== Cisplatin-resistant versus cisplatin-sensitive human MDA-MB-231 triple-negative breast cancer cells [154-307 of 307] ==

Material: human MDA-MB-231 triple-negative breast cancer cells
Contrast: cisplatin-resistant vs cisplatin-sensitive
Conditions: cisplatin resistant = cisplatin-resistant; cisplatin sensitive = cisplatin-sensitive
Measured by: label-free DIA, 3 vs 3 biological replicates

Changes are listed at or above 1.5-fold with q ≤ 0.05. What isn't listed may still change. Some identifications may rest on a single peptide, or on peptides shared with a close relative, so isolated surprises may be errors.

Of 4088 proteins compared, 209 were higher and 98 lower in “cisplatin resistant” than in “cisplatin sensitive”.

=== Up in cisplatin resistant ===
Acyl-protein thioesterase 1 (LYPLA1): 1.8-fold, 3/3 agree; NSFL1 cofactor p47 (NSFL1C): 1.8-fold, 3/3 agree; Sodium/myo-inositol cotransporter (SLC5A3): 1.8-fold, 3/3 agree; Glycogen phosphorylase, brain form (PYGB): 1.8-fold, 3/3 agree; Sarcosine dehydrogenase, mitochondrial (SARDH): 1.8-fold, 2/2 agree; Galectin-3 (LGALS3): 1.8-fold, 3/3 agree; Rab3 GTPase-activating protein catalytic subunit (RAB3GAP1): 1.8-fold, 3/3 agree; Ras-related protein Rab-3D (RAB3D): 1.8-fold, 3/3 agree; Phosphomevalonate kinase (PMVK): 1.8-fold, 3/3 agree; Calpain-6 (CAPN6): 1.8-fold, 3/3 agree; Leucine-rich repeat-containing protein 58 (LRRC58): 1.8-fold, 3/3 agree; Angiopoietin-related protein 2 (ANGPTL2): 1.8-fold, 3/3 agree; Galactose mutarotase (GALM): 1.8-fold, 3/3 agree; Adapter SH3BGRL (SH3BGRL): 1.8-fold, 3/3 agree; NADH-cytochrome b5 reductase 3 (CYB5R3): 1.8-fold, 3/3 agree; Biglycan (BGN): 1.8-fold, 3/3 agree; Kinesin-like protein KIFC1 (KIFC1): 1.8-fold, 3/3 agree; Hydroxyacyl-coenzyme A dehydrogenase, mitochondrial (HADH): 1.8-fold, 3/3 agree; Signal transducer and activator of transcription 6 (STAT6): 1.8-fold, 3/3 agree; Inositol-3-phosphate synthase 1 (ISYNA1): 1.8-fold, 3/3 agree; cAMP-dependent protein kinase catalytic subunit alpha (PRKACA): 1.7-fold, 3/3 agree; Laminin subunit alpha-3 (LAMA3): 1.7-fold, 3/3 agree.
Protein arginine N-methyltransferase 7 (PRMT7): 1.7-fold, 3/3 agree; Pyridoxal phosphate homeostasis protein (PLPBP): 1.7-fold, 3/3 agree; Splicing factor 3B subunit 4 (SF3B4): 1.7-fold, 3/3 agree; Mitochondrial dicarboxylate carrier (SLC25A10): 1.7-fold, 3/3 agree; Aurora kinase A (AURKA): 1.7-fold, 3/3 agree; Complement C3 (C3): 1.7-fold, 3/3 agree; Mannosyl-oligosaccharide 1,2-alpha-mannosidase IB (MAN1A2): 1.7-fold, 3/3 agree; Integral membrane protein 2B (ITM2B): 1.7-fold, 3/3 agree; Transmembrane 9 superfamily member 4 (TM9SF4): 1.7-fold, 3/3 agree; Glutathione synthetase (GSS): 1.7-fold, 3/3 agree; F-box-like/WD repeat-containing protein TBL1XR1 (TBL1XR1): 1.7-fold, 3/3 agree; EH domain-containing protein 2 (EHD2): 1.7-fold, 3/3 agree; Vesicle transport protein SFT2B (SFT2D2): 1.7-fold, 3/3 agree; Beta-arrestin-1 (ARRB1): 1.7-fold, 3/3 agree; Phosphatidylserine lipase ABHD16A (ABHD16A): 1.7-fold, 3/3 agree; ATP-binding cassette sub-family C member 4 (ABCC4): 1.7-fold, 3/3 agree; Chondroitin sulfate synthase 2 (CHPF): 1.7-fold, 3/3 agree; Pyridoxal kinase (PDXK): 1.7-fold, 3/3 agree; Glutathione S-transferase Mu 3 (GSTM3/GSTM2/GSTM5): 1.7-fold, 3/3 agree; Disabled homolog 2 (DAB2): 1.7-fold, 3/3 agree; Bcl-2-like protein 1 (BCL2L1): 1.7-fold, 3/3 agree; ATP synthase peripheral stalk subunit d, mitochondrial (ATP5PD): 1.7-fold, 3/3 agree.
Lysocardiolipin acyltransferase 1 (LCLAT1): 1.7-fold, 3/3 agree; Borealin (CDCA8): 1.7-fold, 3/3 agree; Tetraspanin-14 (TSPAN14): 1.6-fold, 3/3 agree; Ribonucleoside-diphosphate reductase subunit M2 (RRM2): 1.6-fold, 3/3 agree; Transcription factor COE1 (EBF1): 1.6-fold, 3/3 agree; Protein odr-4 homolog (ODR4): 1.6-fold, 3/3 agree; Mediator of RNA polymerase II transcription subunit 24 (MED24): 1.6-fold, 3/3 agree; Kinesin-like protein KIF11 (KIF11): 1.6-fold, 3/3 agree; Lanosterol synthase (LSS): 1.6-fold, 3/3 agree; Sterile alpha motif domain-containing protein 1 (SAMD1): 1.6-fold, 3/3 agree; Eukaryotic translation initiation factor 6 (EIF6): 1.6-fold, 3/3 agree; Retinoblastoma-like protein 1 (RBL1): 1.6-fold, 3/3 agree; Transmembrane protein 11, mitochondrial (TMEM11): 1.6-fold, 3/3 agree; High mobility group protein B2 (HMGB2): 1.6-fold, 3/3 agree; E3 ubiquitin-protein ligase NEDD4-like (NEDD4L): 1.6-fold, 3/3 agree; Probable aminopeptidase NPEPL1 (NPEPL1): 1.6-fold, 3/3 agree; Mth938 domain-containing protein (AAMDC): 1.6-fold, 3/3 agree; Caspase-6 (CASP6): 1.6-fold, 3/3 agree; FH1/FH2 domain-containing protein 1 (FHOD1): 1.6-fold, 3/3 agree; Dual specificity mitogen-activated protein kinase kinase 7 (MAP2K7): 1.6-fold, 3/3 agree; Dolichyl-diphosphooligosaccharide--protein glycosyltransferase subunit TUSC3 (TUSC3): 1.6-fold, 3/3 agree; Glutathione S-transferase Mu 1 (GSTM1): 1.6-fold, 3/3 agree.
Catalase (CAT): 1.6-fold, 3/3 agree; Tumor necrosis factor receptor type 1-associated DEATH domain protein (TRADD): 1.6-fold, 3/3 agree; RNA-binding protein with multiple splicing (RBPMS): 1.6-fold, 3/3 agree; Tricarboxylate transport protein, mitochondrial (SLC25A1): 1.6-fold, 3/3 agree; COMM domain-containing protein 9 (COMMD9): 1.6-fold, 3/3 agree; cAMP-dependent protein kinase type II-beta regulatory subunit (PRKAR2B): 1.6-fold, 3/3 agree; Mitochondrial amidoxime reducing component 2 (MTARC2): 1.6-fold, 3/3 agree; Caveolae-associated protein 3 (CAVIN3): 1.6-fold, 3/3 agree; Medium-chain specific acyl-CoA dehydrogenase, mitochondrial (ACADM): 1.6-fold, 3/3 agree; Ras GTPase-activating protein 3 (RASA3): 1.6-fold, 3/3 agree; Cytoplasmic protein NCK2 (NCK2): 1.6-fold, 3/3 agree; Kinetochore protein NDC80 homolog (NDC80): 1.6-fold, 3/3 agree; Tumor protein D52 (TPD52): 1.6-fold, 3/3 agree; cAMP-dependent protein kinase type I-alpha regulatory subunit (PRKAR1A): 1.6-fold, 3/3 agree; (Lyso)-N-acylphosphatidylethanolamine lipase (ABHD4): 1.6-fold, 3/3 agree; 3-ketoacyl-CoA thiolase, mitochondrial (ACAA2): 1.6-fold, 3/3 agree; Dephospho-CoA kinase domain-containing protein (DCAKD): 1.6-fold, 3/3 agree; Actin-binding protein WASF2 (WASF2): 1.6-fold, 3/3 agree; Aldo-keto reductase family 1 member A1 (AKR1A1): 1.6-fold, 3/3 agree; Glutathione S-transferase A4 (GSTA4): 1.6-fold, 3/3 agree; Prolyl endopeptidase-like (PREPL): 1.6-fold, 3/3 agree; Myocyte-specific enhancer factor 2D (MEF2D): 1.6-fold, 2/2 agree.
Proteasome activator complex subunit 2 (PSME2): 1.6-fold, 3/3 agree; CD166 antigen (ALCAM): 1.6-fold, 3/3 agree; NEDD4-like E3 ubiquitin-protein ligase WWP2 (WWP2): 1.6-fold, 3/3 agree; Translation initiation factor eIF2 assembly protein (CDC123): 1.6-fold, 3/3 agree; Receptor-type tyrosine-protein phosphatase S (PTPRS): 1.6-fold, 3/3 agree; UDP-glucuronosyltransferase 1A9 (UGT1A9/UGT1A6/UGT1A1/…): 1.6-fold, 3/3 agree; Cytosolic iron-sulfur assembly component 2A (CIAO2A): 1.6-fold, 3/3 agree; Calcium-transporting ATPase type 2C member 1 (ATP2C1): 1.6-fold, 3/3 agree; Guanine nucleotide-binding protein G(q) subunit alpha (GNAQ): 1.5-fold, 3/3 agree; Methylcrotonoyl-CoA carboxylase beta chain, mitochondrial (MCCC2): 1.5-fold, 3/3 agree; Lysosomal acid glucosylceramidase (GBA1): 1.5-fold, 3/3 agree; Muscleblind-like protein 1 (MBNL1): 1.5-fold, 3/3 agree; WW domain-binding protein 2 (WBP2): 1.5-fold, 3/3 agree; Peptidyl-prolyl cis-trans isomerase FKBP10 (FKBP10): 1.5-fold, 3/3 agree; Palladin (PALLD): 1.5-fold, 3/3 agree; CAAX prenyl protease 1 homolog (ZMPSTE24): 1.5-fold, 3/3 agree; Deoxyhypusine synthase (DHPS): 1.5-fold, 3/3 agree; NADP-dependent malic enzyme (ME1): 1.5-fold, 3/3 agree; Protein farnesyltransferase/geranylgeranyltransferase type-1 subunit alpha (FNTA): 1.5-fold, 3/3 agree; 4-trimethylaminobutyraldehyde dehydrogenase (ALDH9A1): 1.5-fold, 3/3 agree; Guanine nucleotide-binding protein subunit alpha-13 (GNA13): 1.5-fold, 3/3 agree; Endoplasmic reticulum metallopeptidase 1 (ERMP1): 1.5-fold, 3/3 agree.
Glycogenin-1 (GYG1): 1.5-fold, 3/3 agree; Disintegrin and metalloproteinase domain-containing protein 10 (ADAM10): 1.5-fold, 3/3 agree; Glutathione hydrolase 5 proenzyme (GGT5): 1.5-fold, 3/3 agree; GPI-anchor transamidase component GPAA1 (GPAA1): 1.5-fold, 3/3 agree; Importin subunit alpha-8 (KPNA7): 1.5-fold, 3/3 agree; Signal transducer and activator of transcription 1-alpha/beta (STAT1): 1.5-fold, 3/3 agree; Amyloid beta precursor protein binding family B member 2 (APBB2): 1.5-fold, 3/3 agree; IST1 homolog (IST1): 1.5-fold, 3/3 agree; Membrane-associated progesterone receptor component 1 (PGRMC1): 1.5-fold, 3/3 agree; Dolichol-phosphate mannosyltransferase subunit 3 (DPM3): 1.5-fold, 3/3 agree; Leucine-rich repeat-containing protein 59 (LRRC59): 1.5-fold, 3/3 agree; Putative glutathione hydrolase 3 proenzyme (GGT3P/GGT1/GGT2P): 1.5-fold, 3/3 agree; Alanine aminotransferase 1 (GPT): 1.5-fold, 3/3 agree; Very-long-chain enoyl-CoA reductase (TECR): 1.5-fold, 3/3 agree; Isochorismatase domain-containing protein 1 (ISOC1): 1.5-fold, 3/3 agree; T-cell immunomodulatory protein (ITFG1): 1.5-fold, 3/3 agree; Protein S100-A16 (S100A16): 1.5-fold, 3/3 agree; Gamma-synuclein (SNCG): 1.5-fold, 3/3 agree; Lipoamide acyltransferase component of branched-chain alpha-keto acid dehydrogenase complex, mitochondrial (DBT): 1.5-fold, 3/3 agree; Protein FAM168A (FAM168A): 1.5-fold, 3/3 agree; Dynein light chain 2, cytoplasmic (DYNLL2): 1.5-fold, 3/3 agree; Transmembrane protein 79 (TMEM79): 1.5-fold, 3/3 agree.

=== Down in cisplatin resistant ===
Probable ATP-dependent RNA helicase DHX37 (DHX37): 1.6-fold, 3/3 agree; ATP-dependent RNA helicase DDX24 (DDX24): 1.6-fold, 3/3 agree; LIM and cysteine-rich domains protein 1 (LMCD1): 1.6-fold, 3/3 agree; Spliceosome associated factor 3, U4/U6 recycling protein (SART3): 1.6-fold, 3/3 agree; Cathepsin B (CTSB): 1.6-fold, 3/3 agree; Annexin A3 (ANXA3): 1.5-fold, 3/3 agree; Eukaryotic translation initiation factor 1b (EIF1B/EIF1): 1.5-fold, 3/3 agree; Arf-GAP with GTPase, ANK repeat and PH domain-containing protein 1 (AGAP1): 1.5-fold, 3/3 agree; Serine/threonine-protein phosphatase PGAM5, mitochondrial (PGAM5): 1.5-fold, 3/3 agree; RNA-binding protein 28 (RBM28): 1.5-fold, 3/3 agree; Ubiquitin-conjugating enzyme E2 G2 (UBE2G2): 1.5-fold, 3/3 agree; Mitochondrial import receptor subunit TOM40 homolog (TOMM40): 1.5-fold, 3/3 agree; Metallothionein-1B (MT1B): 1.5-fold, 3/3 agree; Ubiquitin-conjugating enzyme E2 Q1 (UBE2Q1): 1.5-fold, 3/3 agree; Slit homolog 2 protein (SLIT2): 1.5-fold, 3/3 agree; Cyclin-L1 (CCNL1): 1.5-fold, 3/3 agree; Transmembrane protein 263 (TMEM263): 1.5-fold, 3/3 agree; BRISC and BRCA1-A complex member 2 (BABAM2): 1.5-fold, 3/3 agree; Unconventional myosin-XVIIIa (MYO18A): 1.5-fold, 3/3 agree; Ubiquitin carboxyl-terminal hydrolase 12 (USP12/USP46): 1.5-fold, 3/3 agree.
Cleavage and polyadenylation specificity factor subunit 2 (CPSF2): 1.5-fold, 3/3 agree; Cathepsin D (CTSD): 1.5-fold, 3/3 agree.